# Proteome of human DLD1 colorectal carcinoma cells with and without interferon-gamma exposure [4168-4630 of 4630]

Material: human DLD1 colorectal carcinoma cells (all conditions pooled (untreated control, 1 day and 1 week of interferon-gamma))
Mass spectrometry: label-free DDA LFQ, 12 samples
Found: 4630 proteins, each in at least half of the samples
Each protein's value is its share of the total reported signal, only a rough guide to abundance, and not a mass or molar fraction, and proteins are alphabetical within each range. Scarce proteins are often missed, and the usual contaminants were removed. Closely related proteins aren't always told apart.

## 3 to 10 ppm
gene_name	protein
ABCG2	Broad substrate specificity ATP-binding cassette transporter ABCG2
ACAD10	Acyl-CoA dehydrogenase family member 10
ACAD8	Isobutyryl-CoA dehydrogenase, mitochondrial
ACOT8	Acyl-coenzyme A thioesterase 8
AIF1L	Allograft inflammatory factor 1-like
AIG1	Androgen-induced gene 1 protein
AKAP13	A-kinase anchor protein 13
AKTIP	AKT-interacting protein
ALG10B/ALG10	Dol-P-Glc:Glc(2)Man(9)GlcNAc(2)-PP-Dol alpha-1,2-glucosyltransferase
ALG11	GDP-Man:Man(3)GlcNAc(2)-PP-Dol alpha-1,2-mannosyltransferase
AMPD3	AMP deaminase 3
AP1M2	AP-1 complex subunit mu-2
AP3S2	AP-3 complex subunit sigma-2
APOBEC3B	DNA dC->dU-editing enzyme APOBEC-3B
ARG2	Arginase-2, mitochondrial
ARHGAP8	Rho GTPase-activating protein 8
ARL6	ADP-ribosylation factor-like protein 6
ARPIN	Arpin
ATP11B	Phospholipid-transporting ATPase IF
BAD	Bcl2-associated agonist of cell death
BLOC1S1	Biogenesis of lysosome-related organelles complex 1 subunit 1
BLOC1S4	Biogenesis of lysosome-related organelles complex 1 subunit 4
C12orf57	Protein C10
C1orf174	UPF0688 protein C1orf174
C2orf49	Ashwin
C9orf72	Guanine nucleotide exchange factor C9orf72
CAB39L	Calcium-binding protein 39-like
CARNMT1	Carnosine N-methyltransferase
CC2D1B	Coiled-coil and C2 domain-containing protein 1B
CCDC93	Coiled-coil domain-containing protein 93
CCNY	Cyclin-Y
CDC34	Ubiquitin-conjugating enzyme E2 R1
CDK5RAP1	Mitochondrial tRNA methylthiotransferase CDK5RAP1
CEBPB	CCAAT/enhancer-binding protein beta
CEP43	Centrosomal protein 43
CHAF1B	Chromatin assembly factor 1 subunit B
CHD8	Chromodomain-helicase-DNA-binding protein 8
CHTF8	Chromosome transmission fidelity protein 8 homolog
CIP2A	Protein CIP2A
CLP1	Polyribonucleotide 5'-hydroxyl-kinase Clp1
CMSS1	Protein CMSS1
COQ8A	Atypical kinase COQ8A, mitochondrial
CPTP	Ceramide-1-phosphate transfer protein
CTHRC1	Collagen triple helix repeat-containing protein 1
CTNNAL1	Alpha-catulin
CTTNBP2NL	CTTNBP2 N-terminal-like protein
CUL7	Cullin-7
DDHD2	Triacylglycerol hydrolase DDHD2
DHX57	Putative ATP-dependent RNA helicase DHX57
DMAP1	DNA methyltransferase 1-associated protein 1
DMD	Dystrophin
DPY19L1	Protein C-mannosyl-transferase DPY19L1
DSCC1	Sister chromatid cohesion protein DCC1
DTNB/DTNA	Dystrobrevin beta
DTWD2	tRNA-uridine aminocarboxypropyltransferase 2
ELP4	Elongator complex protein 4
EMC10	ER membrane protein complex subunit 10
ENOSF1	Mitochondrial enolase superfamily member 1
EPB41	Protein 4.1
EPHX2	Bifunctional epoxide hydrolase 2
EPN2	Epsin-2
EXOC6	Exocyst complex component 6
F8A1	40-kDa huntingtin-associated protein
FAM32A	Protein FAM32A
FARP1	FERM, ARHGEF and pleckstrin domain-containing protein 1
FBXL18	F-box/LRR-repeat protein 18
FBXO3	F-box only protein 3
FBXO4	F-box only protein 4
FCHO2	F-BAR domain only protein 2
FHIP2A	FHF complex subunit HOOK interacting protein 2A
FN3KRP	Ketosamine-3-kinase
FOXK2	Forkhead box protein K2
FSAF1	40S small subunit processome assembly factor 1
FTSJ1	tRNA (cytidine(32)/guanosine(34)-2'-O)-methyltransferase
GALNT1	Polypeptide N-acetylgalactosaminyltransferase 1
GET1	Guided entry of tail-anchored proteins factor 1
GFER	FAD-linked sulfhydryl oxidase ALR
GIT2	ARF GTPase-activating protein GIT2
GOPC	Golgi-associated PDZ and coiled-coil motif-containing protein
GORAB	RAB6-interacting golgin
GPR107	Protein GPR107
GRPEL2	GrpE protein homolog 2, mitochondrial
GSTZ1	Maleylacetoacetate isomerase
HAUS5	HAUS augmin-like complex subunit 5
HAUS8	HAUS augmin-like complex subunit 8
HDDC3	Guanosine-3',5'-bis(diphosphate) 3'-pyrophosphohydrolase MESH1
HLA-E	HLA class I histocompatibility antigen, alpha chain E
HMGN3	High mobility group nucleosome-binding domain-containing protein 3
HOMER1	Homer protein homolog 1
HPS6	BLOC-2 complex member HPS6
HSCB	Iron-sulfur cluster co-chaperone protein HscB
IFIT2	Interferon-induced protein with tetratricopeptide repeats 2
IFNGR1	Interferon gamma receptor 1
IFT27	Intraflagellar transport protein 27 homolog
INTS2	Integrator complex subunit 2
IRF2BP1	Interferon regulatory factor 2-binding protein 1
IRF2BPL	Probable E3 ubiquitin-protein ligase IRF2BPL
IRS1	Insulin receptor substrate 1
ISCA2	Iron-sulfur cluster assembly 2 homolog, mitochondrial
ISG20	Interferon-stimulated gene 20 kDa protein
ITCH	E3 ubiquitin-protein ligase Itchy homolog
ITGB5	Integrin beta-5
ITM2B	Integral membrane protein 2B
ITM2C	Integral membrane protein 2C
ITPK1	Inositol-tetrakisphosphate 1-kinase
JUND	Transcription factor JunD
KAT7	Histone acetyltransferase KAT7
KCNAB2	Voltage-gated potassium channel subunit beta-2
KDELR3	ER lumen protein-retaining receptor 3
KDM2A	Lysine-specific demethylase 2A
KIF13B	Kinesin-like protein KIF13B
LAMB3	Laminin subunit beta-3
LENG8	Leukocyte receptor cluster member 8
LPCAT4	Lysophospholipid acyltransferase LPCAT4
LPGAT1	Acyl-CoA:lysophosphatidylglycerol acyltransferase 1
LRRC20	Leucine-rich repeat-containing protein 20
MAP2	Microtubule-associated protein 2
MDP1	Magnesium-dependent phosphatase 1
MED9	Mediator of RNA polymerase II transcription subunit 9
MICU1	Calcium uptake protein 1, mitochondrial
MID1IP1	Mid1-interacting protein 1
MIGA1	Mitoguardin 1
MIS12	Protein MIS12 homolog
MMAB	Corrinoid adenosyltransferase MMAB
MMS22L	Protein MMS22-like
MOB2	MOB kinase activator 2
MOCS3	Adenylyltransferase and sulfurtransferase MOCS3
MORC2	ATPase MORC2
MRPL52	Large ribosomal subunit protein mL52
MT-ND1	NADH-ubiquinone oxidoreductase chain 1
MTARC1	Mitochondrial amidoxime-reducing component 1
MTG1	Mitochondrial ribosome-associated GTPase 1
MTMR2	Phosphatidylinositol-3,5-bisphosphate 3-phosphatase MTMR2
MTMR6	Phosphatidylinositol-3,5-bisphosphate 3-phosphatase MTMR6
MYO1E	Unconventional myosin-Ie
MZT2A/MZT2B	Mitotic-spindle organizing protein 2A
NANP	N-acylneuraminate-9-phosphatase
NAT1	Arylamine N-acetyltransferase 1
NDFIP1	NEDD4 family-interacting protein 1
NDUFA7	NADH dehydrogenase [ubiquinone] 1 alpha subcomplex subunit 7
NDUFB3	NADH dehydrogenase [ubiquinone] 1 beta subcomplex subunit 3
NDUFC2/NDUFC2-KCTD14	NADH dehydrogenase [ubiquinone] 1 subunit C2
NF1	Neurofibromin
NFAT5	Nuclear factor of activated T-cells 5
NHSL3	NHS-like protein 3
NPC1	NPC intracellular cholesterol transporter 1
NR2C2AP	Nuclear receptor 2C2-associated protein
NRM	Nurim
NSL1	Kinetochore-associated protein NSL1 homolog
NSMCE2	E3 SUMO-protein ligase NSE2
NSMCE3	Non-structural maintenance of chromosomes element 3 homolog
NTHL1	Endonuclease III-like protein 1
NUDT3	Diphosphoinositol polyphosphate phosphohydrolase 1
NUMBL	Numb-like protein
NVL	Nuclear valosin-containing protein-like
OSBPL10	Oxysterol-binding protein-related protein 10
OSBPL3	Oxysterol-binding protein-related protein 3
OXNAD1	Oxidoreductase NAD-binding domain-containing protein 1
PALM2AKAP2	PALM2-AKAP2 fusion protein
PAM16	Mitochondrial import inner membrane translocase subunit TIM16
PARD3	Partitioning defective 3 homolog
PARG	Poly(ADP-ribose) glycohydrolase
PCIF1	mRNA (2'-O-methyladenosine-N(6)-)-methyltransferase
PCYOX1L	Prenylcysteine oxidase 1-like
PDCD2	Programmed cell death protein 2
PEX6	Peroxisomal ATPase PEX6
PHLDA2	Pleckstrin homology-like domain family A member 2
PI4K2B	Phosphatidylinositol 4-kinase type 2-beta
PIGG	GPI ethanolamine phosphate transferase 2, catalytic subunit
PIKFYVE	1-phosphatidylinositol 3-phosphate 5-kinase
PIP4K2A	Phosphatidylinositol 5-phosphate 4-kinase type-2 alpha
PMS1	PMS1 protein homolog 1
PMS2	Mismatch repair endonuclease PMS2
POFUT2	GDP-fucose protein O-fucosyltransferase 2
POM121/POM121C	Nuclear envelope pore membrane protein POM 121
POMK	Protein O-mannose kinase
PPM1H	Protein phosphatase 1H
PPP3CC	Serine/threonine-protein phosphatase 2B catalytic subunit gamma isoform
PRCP	Lysosomal Pro-X carboxypeptidase
PRKCA	Protein kinase C alpha type
PROSER2	Proline and serine-rich protein 2
PRSS8	Prostasin
PRXL2B	Prostamide/prostaglandin F synthase
PSEN1	Presenilin-1
PSME3IP1	PSME3-interacting protein
PSME4	Proteasome activator complex subunit 4
PTPMT1	Phosphatidylglycerophosphatase and protein-tyrosine phosphatase 1
RAB11FIP5	Rab11 family-interacting protein 5
RAB33B/RAB33A	Ras-related protein Rab-33B
RALGAPA1	Ral GTPase-activating protein subunit alpha-1
RAP2B	Ras-related protein Rap-2b
RBM15B	Putative RNA-binding protein 15B
REL	Proto-oncogene c-Rel
RFT1	Man(5)GlcNAc(2)-PP-dolichol translocation protein RFT1
RIC8A	Chaperone Ric-8A
RMC1	Regulator of MON1-CCZ1 complex
RMND5A	E3 ubiquitin-protein transferase RMND5A
RNASEH2B	Ribonuclease H2 subunit B
RNF114	E3 ubiquitin-protein ligase RNF114
RNF214	RING finger protein 214
RPP14	Ribonuclease P protein subunit p14
RPS6KB2	Ribosomal protein S6 kinase beta-2
RSRC1	Serine/Arginine-related protein 53
RUFY2	RUN and FYVE domain-containing protein 2
RXRB	Retinoic acid receptor RXR-beta
SAMD4B	Protein Smaug homolog 2
SCRN3	Secernin-3
SDC1	Syndecan-1
SDHAF4	Succinate dehydrogenase assembly factor 4, mitochondrial
SENP8	Sentrin-specific protease 8
SETD1A	Histone-lysine N-methyltransferase SETD1A
SFT2D3	Vesicle transport protein SFT2C
SGTB	Small glutamine-rich tetratricopeptide repeat-containing protein beta
SIRT1	NAD-dependent protein deacetylase sirtuin-1
SIRT6	NAD-dependent protein deacylase sirtuin-6
SLC12A6/SLC12A4	Solute carrier family 12 member 6
SLC25A46	Mitochondrial outer membrane protein SLC25A46
SLC30A5	Proton-coupled zinc antiporter SLC30A5
SLC37A4	Glucose-6-phosphate exchanger SLC37A4
SLC38A1	Sodium-coupled neutral amino acid symporter 1
SLC39A10	Zinc transporter ZIP10
SLC39A11	Zinc transporter ZIP11
SLC39A6	Zinc transporter ZIP6
SMARCAD1	SWI/SNF-related matrix-associated actin-dependent regulator of chromatin subfamily A containing DEAD/H box 1
SMIM20	Small integral membrane protein 20
SMPDL3B	Acid sphingomyelinase-like phosphodiesterase 3b
SMYD2	N-lysine methyltransferase SMYD2
SOAT1	Sterol O-acyltransferase 1
SORL1	Sortilin-related receptor
SPTBN2	Spectrin beta chain, non-erythrocytic 2
STEAP3	Metalloreductase STEAP3
STK38L	Serine/threonine-protein kinase 38-like
STX8	Syntaxin-8
SUZ12	Polycomb protein SUZ12
SYNRG	Synergin gamma
TACSTD2	Tumor-associated calcium signal transducer 2
TAF7	Transcription initiation factor TFIID subunit 7
TBC1D10A	TBC1 domain family member 10A
TBCEL	Tubulin-specific chaperone cofactor E-like protein
TBX3	T-box transcription factor TBX3
TEAD1	Transcriptional enhancer factor TEF-1
TFAP4	Transcription factor AP-4
TGFB2	Transforming growth factor beta-2 proprotein
THNSL2	Threonine synthase-like 2
TIMM17A	Mitochondrial import inner membrane translocase subunit Tim17-A
TMEM222	Transmembrane protein 222
TMEM223	Transmembrane protein 223
TMEM256	Transmembrane protein 256
TMX4	Thioredoxin-related transmembrane protein 4
TNFRSF10A	Tumor necrosis factor receptor superfamily member 10A
TNRC6B	Trinucleotide repeat-containing gene 6B protein
TOLLIP	Toll-interacting protein
TONSL	Tonsoku-like protein
TOR1B	Torsin-1B
TRABD	TraB domain-containing protein
TRAF2	TNF receptor-associated factor 2
TRAPPC6B	Trafficking protein particle complex subunit 6B
TRIM15	E3 ubiquitin-protein ligase TRIM15
TRIM24	Transcription intermediary factor 1-alpha
TRIP4	Activating signal cointegrator 1
TRMT10A	tRNA methyltransferase 10 homolog A
TRMT61B	tRNA (adenine(58)-N(1))-methyltransferase, mitochondrial
TSC22D4	TSC22 domain family protein 4
TTC17	Tetratricopeptide repeat protein 17
TTI1	TELO2-interacting protein 1 homolog
TUT1	Speckle targeted PIP5K1A-regulated poly(A) polymerase
TUT4	Terminal uridylyltransferase 4
TXNRD2	Thioredoxin reductase 2, mitochondrial
TYW5	tRNA wybutosine-synthesizing protein 5
UBE2E1	Ubiquitin-conjugating enzyme E2 E1
USP28	Ubiquitin carboxyl-terminal hydrolase 28
USP40	Ubiquitin carboxyl-terminal hydrolase 40
UTP23	rRNA-processing protein UTP23 homolog
UXS1	UDP-glucuronic acid decarboxylase 1
VAV2	Guanine nucleotide exchange factor VAV2
VEZF1	Vascular endothelial zinc finger 1
VPS26C	Vacuolar protein sorting-associated protein 26C
VTI1A	Vesicle transport through interaction with t-SNAREs homolog 1A
WBP4	WW domain-binding protein 4
WDR41	WD repeat-containing protein 41
WRN	Bifunctional 3'-5' exonuclease/ATP-dependent helicase WRN
XPO6	Exportin-6
YBEY	Endoribonuclease YbeY
YPEL5	Protein yippee-like 5
ZER1	Protein zer-1 homolog
ZFAND6	AN1-type zinc finger protein 6
ZFYVE19	Abscission/NoCut checkpoint regulator
ZNF687	Zinc finger protein 687
ZNHIT6	Box C/D snoRNA protein 1
ZWILCH	Protein zwilch homolog

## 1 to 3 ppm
gene	description
ABHD5	1-acylglycerol-3-phosphate O-acyltransferase ABHD5
ABT1	Activator of basal transcription 1
ACP2	Lysosomal acid phosphatase
AKT2	RAC-beta serine/threonine-protein kinase
ALAS1	5-aminolevulinate synthase, non-specific, mitochondrial
ANLN	Anillin
AP3M2	AP-3 complex subunit mu-2
AP5Z1	AP-5 complex subunit zeta-1
ATM	Serine-protein kinase ATM
B3GNT3	N-acetyllactosaminide beta-1,3-N-acetylglucosaminyltransferase 3
BORCS5	BLOC-1-related complex subunit 5
C19orf25	UPF0449 protein C19orf25
C6orf47	Uncharacterized protein C6orf47
CCDC50	Coiled-coil domain-containing protein 50
CCDC90B	Coiled-coil domain-containing protein 90B, mitochondrial
CDC37L1	Hsp90 co-chaperone Cdc37-like 1
CETN3	Centrin-3
CHAF1A	Chromatin assembly factor 1 subunit A
CHCHD5	Coiled-coil-helix-coiled-coil-helix domain-containing protein 5
CHMP4C	Charged multivesicular body protein 4c
CIAO3	Cytosolic iron-sulfur assembly component 3
CNOT6L/CNOT6	CCR4-NOT transcription complex subunit 6-like
COQ7	NADPH-dependent 3-demethoxyubiquinone 3-hydroxylase, mitochondrial
CRYBG2	Beta/gamma crystallin domain-containing protein 2
CTNNBIP1	Beta-catenin-interacting protein 1
CYB561	Transmembrane ascorbate-dependent reductase CYB561
CYB5R1	NADH-cytochrome b5 reductase 1
DCTN5	Dynactin subunit 5
DHODH	Dihydroorotate dehydrogenase (quinone), mitochondrial
DIP2B	Disco-interacting protein 2 homolog B
DIS3L	DIS3-like exonuclease 1
EFNB2	Ephrin-B2
EIF4ENIF1	Eukaryotic translation initiation factor 4E transporter
ELP5	Elongator complex protein 5
EPB41L5/EPB41L4B	Band 4.1-like protein 5
ETFDH	Electron transfer flavoprotein-ubiquinone oxidoreductase, mitochondrial
FAM120C	Constitutive coactivator of PPAR-gamma-like protein 2
FBXL8	F-box/LRR-repeat protein 8
FOXA1	Hepatocyte nuclear factor 3-alpha
FPGS	Folylpolyglutamate synthase, mitochondrial
FYTTD1	UAP56-interacting factor
GEMIN2	Gem-associated protein 2
GEMIN6	Gem-associated protein 6
GLE1	mRNA export factor GLE1
GMIP	GEM-interacting protein
GMPR	GMP reductase 1
GORASP1	Golgi reassembly-stacking protein 1
GRB10	Growth factor receptor-bound protein 10
GTPBP6	Putative GTP-binding protein 6
HAUS3	HAUS augmin-like complex subunit 3
HAUS4	HAUS augmin-like complex subunit 4
HDAC8	Histone deacetylase 8
HMGA2	High mobility group protein HMGI-C
HPS5	BLOC-2 complex member HPS5
HSDL1	Inactive hydroxysteroid dehydrogenase-like protein 1
IBA57	Iron-sulfur cluster assembly factor IBA57, mitochondrial
INTS5	Integrator complex subunit 5
INTS9	Integrator complex subunit 9
ISG20L2	Interferon-stimulated 20 kDa exonuclease-like 2
JAK1	Tyrosine-protein kinase JAK1
KBTBD4	Kelch repeat and BTB domain-containing protein 4
KDF1	Keratinocyte differentiation factor 1
KDM3A	Lysine-specific demethylase 3A
KHDC4	KH homology domain-containing protein 4
KIF4A/KIF4B	Chromosome-associated kinesin KIF4A
LIMD1	LIM domain-containing protein 1
LMBRD2	G-protein coupled receptor-associated protein LMBRD2
LMF1	Lipase maturation factor 1
LRBA	Lipopolysaccharide-responsive and beige-like anchor protein
LRRC14	Leucine-rich repeat-containing protein 14
LRRC41	Leucine-rich repeat-containing protein 41
LYSMD2	LysM and putative peptidoglycan-binding domain-containing protein 2
MAB21L4	Protein mab-21-like 4
MALT1	Mucosa-associated lymphoid tissue lymphoma translocation protein 1
MAN1A1	Mannosyl-oligosaccharide 1,2-alpha-mannosidase IA
MAPDA	N6-Methyl-AMP deaminase
MAPK8/MAPK10	Mitogen-activated protein kinase 8
MAPRE3	Microtubule-associated protein RP/EB family member 3
MED22	Mediator of RNA polymerase II transcription subunit 22
MED28	Mediator of RNA polymerase II transcription subunit 28
MED8	Mediator of RNA polymerase II transcription subunit 8
MICALL2	MICAL-like protein 2
MMP15	Matrix metalloproteinase-15
MT1E	Metallothionein-1E
MTERF3	Transcription termination factor 3, mitochondrial
MTMR14	Phosphatidylinositol-3,5-bisphosphate 3-phosphatase MTMR14
MTMR9	Myotubularin-related protein 9
MVD	Diphosphomevalonate decarboxylase
MYO5A	Unconventional myosin-Va
NAA16	N-alpha-acetyltransferase 16, NatA auxiliary subunit
NAA30	N-alpha-acetyltransferase 30
NAT14	Probable N-acetyltransferase 14
NCAPG2	Condensin-2 complex subunit G2
NEPRO	Nucleolus and neural progenitor protein
NKIRAS2	NF-kappa-B inhibitor-interacting Ras-like protein 2
NOA1	Nitric oxide-associated protein 1
NOM1	Nucleolar MIF4G domain-containing protein 1
NOPCHAP1	NOP protein chaperone 1
NUBPL	Iron-sulfur cluster transfer protein NUBPL
P4HTM	Transmembrane prolyl 4-hydroxylase
PACS1	Phosphofurin acidic cluster sorting protein 1
PARD6B	Partitioning defective 6 homolog beta
PCLAF	PCNA-associated factor
PHRF1	PHD and RING finger domain-containing protein 1
PHYH	Phytanoyl-CoA dioxygenase, peroxisomal
PIBF1	Progesterone-induced-blocking factor 1
PIGK	GPI-anchor transamidase
PLPP2	Phospholipid phosphatase 2
POLA2	DNA polymerase alpha subunit B
PPP2R5A	Serine/threonine-protein phosphatase 2A 56 kDa regulatory subunit alpha isoform
PUS7L	Pseudouridylate synthase PUS7L
PYROXD1	Pyridine nucleotide-disulfide oxidoreductase domain-containing protein 1
RAB4B	Ras-related protein Rab-4B
RABEPK	Rab9 effector protein with kelch motifs
RABGGTB	Geranylgeranyl transferase type-2 subunit beta
RAI1	Retinoic acid-induced protein 1
RALBP1	RalA-binding protein 1
RASA1	Ras GTPase-activating protein 1
RBM33	RNA-binding protein 33
RNF14	E3 ubiquitin-protein ligase RNF14
RNF149	E3 ubiquitin-protein ligase RNF149
RNF25	E3 ubiquitin-protein ligase RNF25
RRP36/ING2	Ribosomal RNA processing protein 36 homolog
RSBN1	Lysine-specific demethylase 9
SARS2	Serine--tRNA ligase, mitochondrial
SCARB1	Scavenger receptor class B member 1
SCFD2	Sec1 family domain-containing protein 2
SLC1A1	Excitatory amino acid transporter 3
SLC25A40	Mitochondrial glutathione transporter SLC25A40
SMARCAL1	SWI/SNF-related matrix-associated actin-dependent regulator of chromatin subfamily A-like protein 1
SMCR8	Guanine nucleotide exchange protein SMCR8
SRR	Serine racemase
STARD3NL	STARD3 N-terminal-like protein
STIM2	Stromal interaction molecule 2
TAF10	Transcription initiation factor TFIID subunit 10
TAF9	Transcription initiation factor TFIID subunit 9
TBC1D17	TBC1 domain family member 17
TBC1D23	TBC1 domain family member 23
TBP/TBPL2	TATA-box-binding protein
TEFM	Transcription elongation factor, mitochondrial
TLCD1	TLC domain-containing protein 1
TM7SF2	Delta(14)-sterol reductase TM7SF2
TMEM41A	Transmembrane protein 41A
TOM1L2	TOM1-like protein 2
TOP3B	DNA topoisomerase 3-beta-1
TRAFD1	TRAF-type zinc finger domain-containing protein 1
TREX1	Three-prime repair exonuclease 1
TRPM4	Transient receptor potential cation channel subfamily M member 4
TSPAN15	Tetraspanin-15
TSPAN6	Tetraspanin-6
TYW3	tRNA wybutosine-synthesizing protein 3 homolog
UCKL1	Uridine-cytidine kinase-like 1
USP16	Ubiquitin carboxyl-terminal hydrolase 16
USP6NL	USP6 N-terminal-like protein
VIPAS39	Spermatogenesis-defective protein 39 homolog
VPS36	Vacuolar protein-sorting-associated protein 36
VRK3	Serine/threonine-protein kinase VRK3
WDR54	WD repeat-containing protein 54
WRAP53	Telomerase Cajal body protein 1
XIAP	E3 ubiquitin-protein ligase XIAP
YEATS4	YEATS domain-containing protein 4
ZC3H7A	Zinc finger CCCH domain-containing protein 7A
ZC3HAV1L	Zinc finger CCCH-type antiviral protein 1-like
ZNF428	Zinc finger protein 428
ZNHIT2	Zinc finger HIT domain-containing protein 2

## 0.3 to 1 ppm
gene	protein_name
CNNM4	Metal transporter CNNM4
ELP6	Elongator complex protein 6
ID1	DNA-binding protein inhibitor ID-1
MAU2	MAU2 chromatid cohesion factor homolog
RAD9A	Cell cycle checkpoint control protein RAD9A
STIM1	Stromal interaction molecule 1
TOR2A	Torsin-2A
ZFYVE16	Zinc finger FYVE domain-containing protein 16